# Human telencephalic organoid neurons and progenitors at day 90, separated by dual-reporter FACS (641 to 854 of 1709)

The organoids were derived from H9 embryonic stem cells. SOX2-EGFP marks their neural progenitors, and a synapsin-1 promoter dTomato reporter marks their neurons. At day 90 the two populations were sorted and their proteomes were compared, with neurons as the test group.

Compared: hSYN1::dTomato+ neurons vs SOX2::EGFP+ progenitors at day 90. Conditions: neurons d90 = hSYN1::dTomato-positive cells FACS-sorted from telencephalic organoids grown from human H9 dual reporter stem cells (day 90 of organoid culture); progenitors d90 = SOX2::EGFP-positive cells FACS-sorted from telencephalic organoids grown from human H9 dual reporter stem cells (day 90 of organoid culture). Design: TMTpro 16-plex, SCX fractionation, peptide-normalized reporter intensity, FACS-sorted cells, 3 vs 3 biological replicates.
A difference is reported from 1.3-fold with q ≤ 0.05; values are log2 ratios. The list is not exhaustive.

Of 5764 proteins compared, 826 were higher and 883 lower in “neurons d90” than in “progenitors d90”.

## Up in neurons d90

| Symbol | Protein id | Description | Log2 fold change | Same direction in | q |
| --- | --- | --- | --- | --- | --- |
| NDUFB5 | O43674 | NADH dehydrogenase [ubiquinone] 1 beta subcomplex subunit 5, mitochondrial | +0.7 | 3/3 | 0.01 |
| AP3M2 | P53677 | AP-3 complex subunit mu-2 | +0.7 | 3/3 | 0.008 |
| TUBB3 | Q13509 | Tubulin beta-3 chain | +0.7 | 3/3 | 0.007 |
| LONRF2 | Q1L5Z9 | LON peptidase N-terminal domain and RING finger protein 2 | +0.7 | 3/3 | 0.02 |
| ACSL1 | P33121 | Long-chain-fatty-acid--CoA ligase 1 | +0.7 | 3/3 | 0.004 |
| NDUFA8 | P51970 | NADH dehydrogenase [ubiquinone] 1 alpha subcomplex subunit 8 | +0.7 | 3/3 | 0.003 |
| ZCCHC17 | Q9NP64 | Zinc finger CCHC domain-containing protein 17 | +0.7 | 3/3 | 0.005 |
| PRUNE1 | Q86TP1 | Exopolyphosphatase PRUNE1 | +0.7 | 3/3 | 0.005 |
| G3BP2 | Q9UN86 | Ras GTPase-activating protein-binding protein 2 | +0.7 | 3/3 | 0.002 |
| KIF21B | O75037 | Kinesin-like protein KIF21B | +0.7 | 3/3 | 0.008 |
| CUX2 | O14529 | Homeobox protein cut-like 2 | +0.7 | 3/3 | 0.02 |
| ATP6V1F | Q16864 | V-type proton ATPase subunit F | +0.7 | 3/3 | 0.004 |
| PITHD1 | Q9GZP4 | PITH domain-containing protein 1 | +0.7 | 3/3 | 0.007 |
| DICER1 | Q9UPY3 | Endoribonuclease Dicer | +0.7 | 3/3 | 0.005 |
| TIGD1 | Q96MW7 | Tigger transposable element-derived protein 1 | +0.7 | 3/3 | 0.01 |
| PDE2A | O00408 | cGMP-dependent 3',5'-cyclic phosphodiesterase | +0.7 | 3/3 | 0.006 |
| SPIRE1 | Q08AE8 | Protein spire homolog 1 | +0.7 | 3/3 | 0.007 |
| GSK3A | P49840 | Glycogen synthase kinase-3 alpha | +0.7 | 3/3 | 0.003 |
| CLPP | Q16740 | ATP-dependent Clp protease proteolytic subunit, mitochondrial | +0.7 | 3/3 | 0.003 |
| AGAP3 | Q96P47 | Arf-GAP with GTPase, ANK repeat and PH domain-containing protein 3 | +0.7 | 3/3 | 0.004 |
| WASF1 | Q92558 | Actin-binding protein WASF1 | +0.7 | 3/3 | 0.004 |
| CDK5 | Q00535 | Cyclin-dependent kinase 5 | +0.7 | 3/3 | 0.004 |
| ABHD13 | Q7L211 | Protein ABHD13 | +0.7 | 3/3 | 0.02 |
| MADD | Q8WXG6 | MAP kinase-activating death domain protein | +0.7 | 3/3 | 0.007 |
| FHIP1B | Q8N612 | FHF complex subunit HOOK-interacting protein 1B | +0.7 | 3/3 | 0.01 |
| LYSMD1 | Q96S90 | LysM and putative peptidoglycan-binding domain-containing protein 1 | +0.7 | 3/3 | 0.003 |
| NFASC | O94856 | Neurofascin | +0.7 | 3/3 | 0.008 |
| ACAD8 | Q9UKU7 | Isobutyryl-CoA dehydrogenase, mitochondrial | +0.7 | 3/3 | 0.004 |
| NUDT3 | O95989 | Diphosphoinositol polyphosphate phosphohydrolase 1 | +0.7 | 3/3 | 0.002 |
| DLG3 | Q92796 | Disks large homolog 3 | +0.7 | 3/3 | 0.004 |
| NDUFAF2 | Q8N183 | NADH dehydrogenase [ubiquinone] 1 alpha subcomplex assembly factor 2 | +0.7 | 3/3 | 0.009 |
| AGK | Q53H12 | Acylglycerol kinase, mitochondrial | +0.6 | 3/3 | 0.004 |
| PTGES2 | Q9H7Z7 | Prostaglandin E synthase 2 | +0.6 | 3/3 | 0.003 |
| PRDX5 | P30044 | Peroxiredoxin-5, mitochondrial | +0.6 | 3/3 | 0.004 |
| FAM241B | Q96D05 | Protein FAM241B | +0.6 | 3/3 | 0.02 |
| SEZ6 | Q53EL9 | Seizure protein 6 homolog | +0.6 | 3/3 | 0.01 |
| ANP32A | P39687 | Acidic leucine-rich nuclear phosphoprotein 32 family member A | +0.6 | 3/3 | 0.003 |
| FAM169A | Q9Y6X4 | Soluble lamin-associated protein of 75 kDa | +0.6 | 3/3 | 0.005 |
| THRA | P10827 | Thyroid hormone receptor alpha | +0.6 | 3/3 | 0.02 |
| GBA1 | P04062 | Lysosomal acid glucosylceramidase | +0.6 | 3/3 | 0.003 |
| AIFM1 | O95831 | Apoptosis-inducing factor 1, mitochondrial | +0.6 | 3/3 | 0.005 |
| STMN1 | P16949 | Stathmin | +0.6 | 3/3 | 0.002 |
| ATP5PD | O75947 | ATP synthase peripheral stalk subunit d, mitochondrial | +0.6 | 3/3 | 0.008 |
| PIP4K2C | Q8TBX8 | Phosphatidylinositol 5-phosphate 4-kinase type-2 gamma | +0.6 | 3/3 | 0.005 |
| MICOS13 | Q5XKP0 | MICOS complex subunit MIC13 | +0.6 | 3/3 | 0.004 |
| PAM16 | Q9Y3D7 | Mitochondrial import inner membrane translocase subunit TIM16 | +0.6 | 3/3 | 0.01 |
| UQCR10 | Q9UDW1 | Cytochrome b-c1 complex subunit 9 | +0.6 | 3/3 | 0.03 |
| BAD | Q92934 | Bcl2-associated agonist of cell death | +0.6 | 3/3 | 0.01 |
| PGAP1 | Q75T13 | GPI inositol-deacylase | +0.6 | 3/3 | 0.005 |
| DHPS | P49366 | Deoxyhypusine synthase | +0.6 | 3/3 | 0.003 |
| BACH2 | Q9BYV9 | Transcription regulator protein BACH2 | +0.6 | 3/3 | 0.02 |
| ALDH1A2 | O94788 | Retinal dehydrogenase 2 | +0.6 | 3/3 | 0.01 |
| BSCL2 | Q96G97 | Seipin | +0.6 | 3/3 | 0.05 |
| RTN4 | Q9NQC3 | Reticulon-4 | +0.6 | 3/3 | 0.003 |
| MARK1 | Q9P0L2 | Serine/threonine-protein kinase MARK1 | +0.6 | 3/3 | 0.008 |
| FUCA1 | P04066 | Tissue alpha-L-fucosidase | +0.6 | 3/3 | 0.008 |
| MGST3 | O14880 | Glutathione S-transferase 3, mitochondrial | +0.6 | 3/3 | 0.002 |
| MECP2 | P51608 | Methyl-CpG-binding protein 2 | +0.6 | 3/3 | 0.002 |
| PGAM5 | Q96HS1 | Serine/threonine-protein phosphatase PGAM5, mitochondrial | +0.6 | 3/3 | 0.007 |
| ARPC5 | O15511 | Actin-related protein 2/3 complex subunit 5 | +0.6 | 3/3 | 0.006 |
| DCX | O43602 | Neuronal migration protein doublecortin | +0.6 | 3/3 | 0.006 |
| PDHB | P11177 | Pyruvate dehydrogenase E1 component subunit beta, mitochondrial | +0.6 | 3/3 | 0.003 |
| PTPN1 | P18031 | Tyrosine-protein phosphatase non-receptor type 1 | +0.6 | 3/3 | 0.003 |
| NHSL1 | Q5SYE7 | NHS-like protein 1 | +0.6 | 3/3 | 0.01 |
| SEPTIN3 | Q9UH03 | Neuronal-specific septin-3 | +0.6 | 3/3 | 0.003 |
| STARD7 | Q9NQZ5 | StAR-related lipid transfer protein 7, mitochondrial | +0.6 | 3/3 | 0.006 |
| NDUFV2 | P19404 | NADH dehydrogenase [ubiquinone] flavoprotein 2, mitochondrial | +0.6 | 3/3 | 0.004 |
| GPRIN1 | Q7Z2K8 | G protein-regulated inducer of neurite outgrowth 1 | +0.6 | 3/3 | 0.006 |
| ISCA1 | Q9BUE6 | Iron-sulfur cluster assembly 1 homolog, mitochondrial | +0.6 | 3/3 | 0.006 |
| SEPHS2 | Q99611 | Selenide, water dikinase 2 | +0.6 | 3/3 | 0.009 |
| NCK2 | O43639 | Cytoplasmic protein NCK2 | +0.6 | 3/3 | 0.005 |
| ATP5MJ | P56378 | ATP synthase F(0) complex subunit j, mitochondrial | +0.6 | 3/3 | 0.004 |
| LARP6 | Q9BRS8 | La-related protein 6 | +0.6 | 3/3 | 0.01 |
| NDUFS1 | P28331 | NADH-ubiquinone oxidoreductase 75 kDa subunit, mitochondrial | +0.6 | 3/3 | 0.003 |
| DNAJC11 | Q9NVH1 | DnaJ homolog subfamily C member 11 | +0.6 | 3/3 | 0.008 |
| RAB2A | P61019 | Ras-related protein Rab-2A | +0.6 | 3/3 | 0.002 |
| CSDE1 | O75534 | Cold shock domain-containing protein E1 | +0.6 | 3/3 | 0.004 |
| AKAP1 | Q92667 | A-kinase anchor protein 1, mitochondrial | +0.6 | 3/3 | 0.008 |
| TSPYL4 | Q9UJ04 | Testis-specific Y-encoded-like protein 4 | +0.6 | 3/3 | 0.008 |
| CBLB | Q13191 | E3 ubiquitin-protein ligase CBL-B | +0.6 | 3/3 | 0.02 |
| PPP3CA | Q08209 | Protein phosphatase 3 catalytic subunit alpha | +0.6 | 3/3 | 0.01 |
| CBX8 | Q9HC52 | Chromobox protein homolog 8 | +0.6 | 3/3 | 0.002 |
| FHDC1 | Q9C0D6 | FH2 domain-containing protein 1 | +0.6 | 3/3 | 0.01 |
| DLGAP4 | Q9Y2H0 | Disks large-associated protein 4 | +0.6 | 3/3 | 0.003 |
| CNKSR2 | Q8WXI2 | Connector enhancer of kinase suppressor of ras 2 | +0.6 | 3/3 | 0.02 |
| CELSR3 | Q9NYQ7 | Cadherin EGF LAG seven-pass G-type receptor 3 | +0.6 | 3/3 | 0.02 |
| ATP6V1H | Q9UI12 | V-type proton ATPase subunit H | +0.6 | 3/3 | 0.004 |
| CHD3 | Q12873 | Chromodomain-helicase-DNA-binding protein 3 | +0.6 | 3/3 | 0.003 |
| PPP2R5E | Q16537 | Serine/threonine-protein phosphatase 2A 56 kDa regulatory subunit epsilon isoform | +0.6 | 3/3 | 0.004 |
| MRPS34 | P82930 | Small ribosomal subunit protein mS34 | +0.6 | 3/3 | 0.008 |
| ARL6 | Q9H0F7 | ADP-ribosylation factor-like protein 6 | +0.6 | 3/3 | 0.007 |
| NDUFB3 | O43676 | NADH dehydrogenase [ubiquinone] 1 beta subcomplex subunit 3 | +0.6 | 3/3 | 0.02 |
| JMJD6 | Q6NYC1 | Bifunctional arginine demethylase and lysyl-hydroxylase JMJD6 | +0.6 | 3/3 | 0.005 |
| C8orf82 | Q6P1X6 | UPF0598 protein C8orf82 | +0.6 | 3/3 | 0.005 |
| GRB2 | P62993 | Growth factor receptor-bound protein 2 | +0.6 | 3/3 | 0.003 |
| NDUFA9 | Q16795 | NADH dehydrogenase [ubiquinone] 1 alpha subcomplex subunit 9, mitochondrial | +0.6 | 3/3 | 0.003 |
| MFF | Q9GZY8 | Mitochondrial fission factor | +0.6 | 3/3 | 0.004 |
| MEX3A | A1L020 | RNA-binding protein MEX3A | +0.6 | 3/3 | 0.004 |
| FAM110B | Q8TC76 | Protein FAM110B | +0.6 | 3/3 | 0.009 |
| AGPAT1 | Q99943 | 1-acyl-sn-glycerol-3-phosphate acyltransferase alpha | +0.6 | 3/3 | 0.003 |
| STMN3 | Q9NZ72 | Stathmin-3 | +0.6 | 3/3 | 0.008 |
| PNMA8B | Q9ULN7 | Paraneoplastic antigen-like protein 8B | +0.6 | 3/3 | 0.04 |
| NDUFA5 | Q16718 | NADH dehydrogenase [ubiquinone] 1 alpha subcomplex subunit 5 | +0.6 | 3/3 | 0.005 |
| ATP9A | O75110 | Probable phospholipid-transporting ATPase IIA | +0.6 | 3/3 | 0.004 |
| FBXO6 | Q9NRD1 | F-box only protein 6 | +0.6 | 3/3 | 0.03 |
| FASTKD5 | Q7L8L6 | FAST kinase domain-containing protein 5, mitochondrial | +0.6 | 3/3 | 0.007 |
| MTFR1L | Q9H019 | Mitochondrial fission regulator 1-like | +0.6 | 3/3 | 0.007 |

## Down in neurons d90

| Gene | Accession | Description | Log2 fold change | Same direction in | q |
| --- | --- | --- | --- | --- | --- |
| ENO1 | P06733 | Alpha-enolase | -0.9 | 3/3 | 0.002 |
| GCA | P28676 | Grancalcin | -0.9 | 3/3 | 0.001 |
| STXBP3 | O00186 | Syntaxin-binding protein 3 | -0.9 | 3/3 | 0.003 |
| MYO1B | O43795 | Unconventional myosin-Ib | -0.9 | 3/3 | 0.008 |
| NHERF1 | O14745 | Na(+)/H(+) exchange regulatory cofactor NHE-RF1 | -0.9 | 3/3 | 0.001 |
| GPX7 | Q96SL4 | Glutathione peroxidase 7 | -0.9 | 3/3 | 0.01 |
| TRIM9 | Q9C026 | E3 ubiquitin-protein ligase TRIM9 | -0.9 | 3/3 | 0.008 |
| DBI | P07108 | Acyl-CoA-binding protein | -0.9 | 3/3 | 0.001 |
| RAB13 | P51153 | Ras-related protein Rab-13 | -0.8 | 3/3 | 0.01 |
| VAV2 | P52735 | Guanine nucleotide exchange factor VAV2 | -0.8 | 3/3 | 0.005 |
| CDK6 | Q00534 | Cyclin-dependent kinase 6 | -0.8 | 3/3 | 0.007 |
| TRIM5 | Q9C035 | Tripartite motif-containing protein 5 | -0.8 | 3/3 | 0.008 |
| STAT3 | P40763 | Signal transducer and activator of transcription 3 | -0.8 | 3/3 | 0.002 |
| DERA | Q9Y315 | Deoxyribose-phosphate aldolase | -0.8 | 3/3 | 0.003 |
| OXR1 | Q8N573 | Oxidation resistance protein 1 | -0.8 | 3/3 | 0.01 |
| JAM2 | P57087 | Junctional adhesion molecule B | -0.8 | 3/3 | 0.002 |
| RDX | P35241 | Radixin | -0.8 | 3/3 | 0.004 |
| YBX3 | P16989 | Y-box-binding protein 3 | -0.8 | 3/3 | 0.005 |
| CEP192 | Q8TEP8 | Centrosomal protein of 192 kDa | -0.8 | 3/3 | 0.005 |
| CHD1L | Q86WJ1 | Chromodomain-helicase-DNA-binding protein 1-like | -0.8 | 3/3 | 0.002 |
| VRK3 | Q8IV63 | Serine/threonine-protein kinase VRK3 | -0.8 | 3/3 | 0.007 |
| AS3MT | Q9HBK9 | Arsenite methyltransferase | -0.8 | 3/3 | 0.002 |
| HIRIP3 | Q9BW71 | HIRA-interacting protein 3 | -0.8 | 3/3 | 0.002 |
| CROT | Q9UKG9 | Peroxisomal carnitine O-octanoyltransferase | -0.8 | 3/3 | 0.005 |
| NEMP1 | O14524 | Nuclear envelope integral membrane protein 1 | -0.8 | 3/3 | 0.005 |
| LHX2 | P50458 | LIM/homeobox protein Lhx2 | -0.8 | 3/3 | 0.002 |
| CRYL1 | Q9Y2S2 | Lambda-crystallin homolog | -0.8 | 3/3 | 0.003 |
| ETV6 | P41212 | Transcription factor ETV6 | -0.8 | 3/3 | 0.03 |
| CHRAC1 | Q9NRG0 | Chromatin accessibility complex protein 1 | -0.8 | 3/3 | 0.003 |
| SMAD2 | Q15796 | Mothers against decapentaplegic homolog 2 | -0.8 | 3/3 | 0.002 |
| TXNDC12 | O95881 | Thioredoxin domain-containing protein 12 | -0.8 | 3/3 | 0.004 |
| ARAF | P10398 | Serine/threonine-protein kinase A-Raf | -0.8 | 3/3 | 0.006 |
| WDR76 | Q9H967 | WD repeat-containing protein 76 | -0.8 | 3/3 | 0.007 |
| FKBP5 | Q13451 | Peptidyl-prolyl cis-trans isomerase FKBP5 | -0.8 | 3/3 | 0.004 |
| UBE2S | Q16763 | Ubiquitin-conjugating enzyme E2 S | -0.8 | 3/3 | 0.003 |
| RNASEH2A | O75792 | Ribonuclease H2 subunit A | -0.8 | 3/3 | 0.001 |
| H6PD | O95479 | GDH/6PGL endoplasmic bifunctional protein | -0.8 | 3/3 | 0.003 |
| SPOUT1 | Q5T280 | 28S rRNA (uridine-N(3))-methyltransferase | -0.8 | 3/3 | 0.01 |
| CARMIL1 | Q5VZK9 | F-actin-uncapping protein LRRC16A | -0.8 | 3/3 | 0.008 |
| IVNS1ABP | Q9Y6Y0 | Influenza virus NS1A-binding protein | -0.8 | 3/3 | 0.01 |
| GLTP | Q9NZD2 | Glycolipid transfer protein | -0.8 | 3/3 | 0.003 |
| KCTD15 | Q96SI1 | BTB/POZ domain-containing protein KCTD15 | -0.8 | 3/3 | 0.002 |
| RAVER2 | Q9HCJ3 | Ribonucleoprotein PTB-binding 2 | -0.8 | 3/3 | 0.008 |
| ERBB2 | P04626 | Receptor tyrosine-protein kinase erbB-2 | -0.8 | 3/3 | 0.01 |
| ITGAV | P06756 | Integrin alpha-V | -0.8 | 3/3 | 0.003 |
| POU2F1 | P14859 | POU domain, class 2, transcription factor 1 | -0.8 | 3/3 | 0.005 |
| KDM3A | Q9Y4C1 | Lysine-specific demethylase 3A | -0.8 | 3/3 | 0.008 |
| REPIN1 | Q9BWE0 | DNA-binding protein REPIN1 | -0.8 | 3/3 | 0.004 |
| QPRT | Q15274 | Nicotinate-nucleotide pyrophosphorylase [carboxylating] | -0.8 | 3/3 | 0.002 |
| NFIC | P08651 | Nuclear factor 1 C-type | -0.8 | 3/3 | 0.007 |
| KRT18 | P05783 | Keratin, type I cytoskeletal 18 | -0.8 | 3/3 | 0.03 |
| UNC119B | A6NIH7 | Protein unc-119 homolog B | -0.8 | 3/3 | 0.002 |
| LZTFL1 | Q9NQ48 | Leucine zipper transcription factor-like protein 1 | -0.8 | 3/3 | 0.01 |
| CRB2 | Q5IJ48 | Protein crumbs homolog 2 | -0.8 | 3/3 | 0.03 |
| TP53I3 | Q53FA7 | Quinone oxidoreductase PIG3 | -0.8 | 3/3 | 0.002 |
| UNC45A | Q9H3U1 | Protein unc-45 homolog A | -0.8 | 3/3 | 0.002 |
| FNBP1 | Q96RU3 | Formin-binding protein 1 | -0.8 | 3/3 | 0.004 |
| ZNF423 | Q2M1K9 | Zinc finger protein 423 | -0.8 | 3/3 | 0.006 |
| INPPL1 | O15357 | Phosphatidylinositol 3,4,5-trisphosphate 5-phosphatase 2 | -0.8 | 3/3 | 0.005 |
| UGDH | O60701 | UDP-glucose 6-dehydrogenase | -0.8 | 3/3 | 0.002 |
| GYS1 | P13807 | Glycogen [starch] synthase, muscle | -0.8 | 3/3 | 0.006 |
| ACYP2 | P14621 | Acylphosphatase-2 | -0.8 | 3/3 | 0.008 |
| TP53BP2 | Q13625 | Apoptosis-stimulating of p53 protein 2 | -0.8 | 3/3 | 0.01 |
| PSME1 | Q06323 | Proteasome activator complex subunit 1 | -0.8 | 3/3 | 0.001 |
| PLOD1 | Q02809 | Procollagen-lysine,2-oxoglutarate 5-dioxygenase 1 | -0.8 | 3/3 | 0.005 |
| MZT2B | Q6NZ67 | Mitotic-spindle organizing protein 2B | -0.8 | 3/3 | 0.01 |
| STAG2 | Q8N3U4 | Cohesin subunit SA-2 | -0.8 | 3/3 | 0.002 |
| CHEK2 | O96017 | Serine/threonine-protein kinase Chk2 | -0.8 | 3/3 | 0.003 |
| ZHX2 | Q9Y6X8 | Zinc fingers and homeoboxes protein 2 | -0.8 | 3/3 | 0.008 |
| MTM1 | Q13496 | Myotubularin | -0.8 | 3/3 | 0.007 |
| CEP350 | Q5VT06 | Centrosome-associated protein 350 | -0.8 | 3/3 | 0.006 |
| HSPA4L | O95757 | Heat shock 70 kDa protein 4L | -0.8 | 3/3 | 0.002 |
| GSTCD | Q8NEC7 | Glutathione S-transferase C-terminal domain-containing protein | -0.8 | 3/3 | 0.005 |
| NSMCE4A | Q9NXX6 | Non-structural maintenance of chromosomes element 4 homolog A | -0.8 | 3/3 | 0.02 |
| POC1A | Q8NBT0 | POC1 centriolar protein homolog A | -0.7 | 3/3 | 0.006 |
| PIK3C2A | O00443 | Phosphatidylinositol 4-phosphate 3-kinase C2 domain-containing subunit alpha | -0.7 | 3/3 | 0.005 |
| ERLIN1 | O75477 | Erlin-1 | -0.7 | 3/3 | 0.003 |
| DCAF16 | Q9NXF7 | DDB1- and CUL4-associated factor 16 | -0.7 | 3/3 | 0.003 |
| DCTD | P32321 | Deoxycytidylate deaminase | -0.7 | 3/3 | 0.01 |
| BCL7C | Q8WUZ0 | B-cell CLL/lymphoma 7 protein family member C | -0.7 | 3/3 | 0.04 |
| ACBD5 | Q5T8D3 | Acyl-CoA-binding domain-containing protein 5 | -0.7 | 3/3 | 0.02 |
| HAUS6 | Q7Z4H7 | HAUS augmin-like complex subunit 6 | -0.7 | 3/3 | 0.004 |
| QSER1 | Q2KHR3 | Glutamine and serine-rich protein 1 | -0.7 | 3/3 | 0.007 |
| BAZ1A | Q9NRL2 | Bromodomain adjacent to zinc finger domain protein 1A | -0.7 | 3/3 | 0.006 |
| MAPKAPK3 | Q16644 | MAP kinase-activated protein kinase 3 | -0.7 | 3/3 | 0.03 |
| MYO10 | Q9HD67 | Unconventional myosin-X | -0.7 | 3/3 | 0.008 |
| RFC5 | P40937 | Replication factor C subunit 5 | -0.7 | 3/3 | 0.005 |
| RBBP7 | Q16576 | Histone-binding protein RBBP7 | -0.7 | 3/3 | 0.002 |
| PDK3 | Q15120 | [Pyruvate dehydrogenase (acetyl-transferring)] kinase isozyme 3, mitochondrial | -0.7 | 3/3 | 0.02 |
| PSME2 | Q9UL46 | Proteasome activator complex subunit 2 | -0.7 | 3/3 | 0.002 |
| ACADVL | P49748 | Very long-chain specific acyl-CoA dehydrogenase, mitochondrial | -0.7 | 3/3 | 0.006 |
| FKBP9 | O95302 | Peptidyl-prolyl cis-trans isomerase FKBP9 | -0.7 | 3/3 | 0.01 |
| AFG2A | Q8NB90 | ATPase family gene 2 protein homolog A | -0.7 | 3/3 | 0.02 |
| PLPP3 | O14495 | Phospholipid phosphatase 3 | -0.7 | 3/3 | 0.04 |
| MYCBP | Q99417 | c-Myc-binding protein | -0.7 | 3/3 | 0.006 |
| ARHGAP5 | Q13017 | Rho GTPase-activating protein 5 | -0.7 | 3/3 | 0.007 |
| ADAM17 | P78536 | Disintegrin and metalloproteinase domain-containing protein 17 | -0.7 | 3/3 | 0.03 |
| PDLIM4 | P50479 | PDZ and LIM domain protein 4 | -0.7 | 3/3 | 0.002 |
| SP2 | Q02086 | Transcription factor Sp2 | -0.7 | 3/3 | 0.03 |
| MTAP | Q13126 | S-methyl-5'-thioadenosine phosphorylase | -0.7 | 3/3 | 0.003 |
| BCAN | Q96GW7 | Brevican core protein | -0.7 | 3/3 | 0.01 |
| OARD1 | Q9Y530 | ADP-ribose glycohydrolase OARD1 | -0.7 | 3/3 | 0.002 |
| SPDL1 | Q96EA4 | Protein Spindly | -0.7 | 3/3 | 0.01 |
| PHIP | Q8WWQ0 | PH-interacting protein | -0.7 | 3/3 | 0.002 |
| RAB31 | Q13636 | Ras-related protein Rab-31 | -0.7 | 3/3 | 0.02 |
| NAA16 | Q6N069 | N-alpha-acetyltransferase 16, NatA auxiliary subunit | -0.7 | 3/3 | 0.009 |
| PMF1 | Q6P1K2 | Polyamine-modulated factor 1 | -0.7 | 3/3 | 0.004 |